## PF3D7_0811400 – Non-canonical E2 ubiquitin-conjugating enzyme C-terminal domain-containing protein, Plasmodium falciparum [C0H4U0]

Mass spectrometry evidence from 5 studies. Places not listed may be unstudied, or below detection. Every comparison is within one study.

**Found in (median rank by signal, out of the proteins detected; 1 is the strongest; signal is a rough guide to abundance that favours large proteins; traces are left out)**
- asexual blood stage (Plasmodium falciparum with Homo sapiens) [rank 610 of 5900 (1 study)]
- cultured cells [rank 760 of 3800 (2 studies, 510 to 1000)]
- gametocytes [rank 830 of 4300 (1 study)]
- stage V gametocytes [rank 720 of 2300 (1 study)]
- cultured cells (Plasmodium falciparum with Homo sapiens) [rank 1000 of 2500 (1 study)]